Rattus norvegicus Lgals1 (Galectin-1)

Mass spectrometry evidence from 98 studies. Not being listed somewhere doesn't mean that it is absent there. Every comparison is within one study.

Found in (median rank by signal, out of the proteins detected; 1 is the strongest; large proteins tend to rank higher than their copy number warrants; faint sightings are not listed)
• bone marrow mesenchymal stromal cells — rank 9 of 7300 (1 study)
• C6 cells — rank 14 of 1100 (2 studies, 12 to 17)
• cardiac fibroblasts — rank 38 of 2800 (1 study)
• astrocytes — rank 39 of 2200 (2 studies, 21 to 57)
• trigeminal ganglion — rank 61 of 4800 (1 study)
• PC12 cells — rank 72 of 3600 (3 studies, 14 to 310)
• cultured neuronal cells — rank 100 of 6300 (1 study)
• colon — rank 56 of 1800 (1 study)
• skeletal muscle — rank 93 of 2600 (2 studies, 40 to 150)
• spleen — rank 94 of 2600 (1 study)
• atrial cardiomyocytes — rank 150 of 4400 (1 study)
• right atrium — rank 180 of 5700 (1 study)
• cardiomyocytes — rank 150 of 3500 (4 studies, 61 to 240)
• left atrium — rank 190 of 5600 (1 study)
• ovary — rank 120 of 2400 (1 study)
• muscle — rank 110 of 1400 (1 study)
• testis — rank 160 of 3000 (4 studies, 27 to 250)
• lung — rank 210 of 5100 (3 studies, 35 to 320)
• plantaris muscle — rank 100 of 1100 (1 study)
• left ventricle — rank 250 of 5400 (1 study)
• heart ventricle — rank 160 of 2100 (1 study)
• spinal cord — rank 270 of 5500 (4 studies, 200 to 510)
• right ventricle — rank 210 of 3200 (2 studies, 160 to 260)
• submandibular gland — rank 260 of 4700 (1 study)
• tibialis anterior muscle — rank 100 of 640 (1 study)
• periodontal ligament — rank 56 of 190 (1 study)
• heart left ventricle — rank 250 of 3300 (5 studies, 75 to 280)
• gastrocnemius muscle — rank 92 of 400 (1 study)
• cochlea — rank 240 of 2000 (1 study)
• heart — rank 260 of 2100 (14 studies, middle half 180 to 380)
• neurointermediate lobe of pituitary — rank 590 of 7400 (2 studies, 290 to 900)
• ependymal cells — rank 230 of 1100 (1 study)
• spinal dorsal horn — rank 310 of 1700 (1 study)
• glomerulus — rank 660 of 6200 (1 study)
• thymus — rank 540 of 3800 (1 study)
• cardiomyocyte-neuron co-culture — rank 470 of 2500 (1 study)
• kidney — rank 690 of 4000 (6 studies, 240 to 920)
• Sertoli cells — rank 740 of 4400 (1 study)
• primitive heart tube — rank 1200 of 7100 (1 study)
• spermatocytes — rank 1000 of 4300 (1 study)
• brain — rank 910 of 3100 (8 studies, middle half 750 to 1100)
• oligodendrocyte precursor cells — rank 1000 of 3400 (1 study)
• biotube graft — rank 700 of 1600 (1 study)
• cerebral cortex — rank 1100 of 3900 (1 study)
• kidney tubules — rank 1500 of 5900 (1 study)
• cerebrospinal fluid — rank 660 of 990 (1 study)
• frontal cortex — rank 1700 of 5800 (2 studies, 600 to 2700)
• lateral septum — rank 1400 of 3800 (1 study)
• neocortex — rank 1300 of 3300 (1 study)
• RCS cells — rank 1400 of 3400 (1 study)
• hippocampus — rank 1700 of 4800 (7 studies, 990 to 3400)
• spermatids — rank 1700 of 4200 (1 study)
• medial amygdala — rank 1800 of 4500 (1 study)
• NR8383 cells — rank 2200 of 6000 (1 study)
• heart primordium — rank 2500 of 7200 (1 study)
• visual cortex — rank 1300 of 1900 (1 study)
• nucleus accumbens — rank 2400 of 5900 (2 studies, 2000 to 2800)
• liver — rank 1900 of 3500 (6 studies, 980 to 2100)
• cortical neurons — rank 2300 of 4700 (1 study)
• cerebellar white matter — rank 3200 of 4900 (1 study)

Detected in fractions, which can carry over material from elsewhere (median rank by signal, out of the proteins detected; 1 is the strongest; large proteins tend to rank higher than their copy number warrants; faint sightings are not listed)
• cultured neuronal cells, culture medium — rank 14 of 2900 (1 study)
• C6 cells, culture medium — rank 17 of 630 (1 study)
• PC12 cells, culture medium — rank 35 of 1600 (2 studies, 27 to 43)
• L6 myoblasts, membranes — rank 470 of 6200 (1 study)

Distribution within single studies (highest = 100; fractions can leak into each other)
• skeletal muscle 100, heart 62, testis 43, lung 36, down to liver 2
• skeletal muscle 100, testis 51, lung 49, kidney 16
• testis 100, kidney 37, brain 24, liver 7
• tumor cell spheroids 100, angiotumoroids 48, microvascular fragment spheroids 33

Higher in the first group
• MCAO with 7 days reperfusion vs sham [right cerebral cortex of adult rats]: 3.8-fold (n=4)
• MCAO with 14 days reperfusion vs sham [right cerebral cortex of adult rats]: 2.7-fold (n=4)
• 15 days vs day of myocardial infarction, untreated [heart tissue of rats]: 2-fold (n=3)
• NHE6 knockout vs wild type [hippocampus of 8.5-month-old male rats]: 2.3-fold (n=7)
• 3 days of differentiation vs undifferentiated myoblasts [membrane-enriched fraction of rat L6 myoblast cell line differentiated into myotubes]: 1.3-fold (n=3)
• 7-day myotubes vs undifferentiated myoblasts [membrane-enriched fraction of rat L6 myoblast cell line differentiated into myotubes]: 1.8-fold (n=3)
• pork protein diet vs casein diet [liver of male Sprague-Dawley rats]: 1.8-fold (n=10)
• Tbx18 transduction vs GFP transduction [neonatal rat ventricular myocytes in culture]: 1.4-fold (n=5)
• ATG5 knockout vs wild type [rat PC12 cells (total cell lysate)]: 1.5-fold (n=3)

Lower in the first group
• angiotumoroid (tumor cells plus microvascular fragments) vs tumor cell spheroid [angiotumoroids of primary rat breast tumor cells co-cultured with adipose-derived microvascular fragments in low-attachment culture vs spheroids of primary rat breast tumor cells grown in low-attachment culture]: 2-fold (n=4)
• morphine (10 mg/kg daily, 10 days) vs saline control [liver microsomal fraction of adult male Wistar rats]: 2.2-fold (n=3)

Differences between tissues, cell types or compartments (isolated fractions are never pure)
• brain vs liver [Rattus norvegicus]: 3.1-fold higher (n=3)
• cardiac fibroblasts vs cardiomyocytes [Rattus norvegicus]: 1.5-fold higher (n=3)
• defect callus with scaffold vs contralateral bone, non-diabetic rats, 21 days [femoral bone tissue of rats]: 1.8-fold higher (n=4)
• defect callus with scaffold vs contralateral bone, diabetic rats, 21 days [femoral bone tissue of rats]: 1.9-fold higher (n=4)
• kidney vs lung [Rattus norvegicus]: 2.4-fold lower (n=8, technical repeats)
• kidney vs liver [Rattus norvegicus]: 4.5-fold higher (n=3)
• tubules vs glomeruli, after ex vivo perifusion [Rattus norvegicus]: 3.4-fold lower (n=3)
• lung vs kidney [Rattus norvegicus]: 2.8-fold higher (n=4)
• skeletal muscle vs liver, both fresh frozen [Rattus norvegicus]: 94-fold higher (n=4)
• leg muscle vs kidney [Rattus norvegicus]: 6.7-fold higher (n=4)
• testis vs liver, both fresh frozen [Rattus norvegicus]: 36-fold higher (n=4)
• testis vs kidney [Rattus norvegicus]: 3.3-fold higher (n=4)
• testis vs liver [Rattus norvegicus]: 12-fold higher (n=3)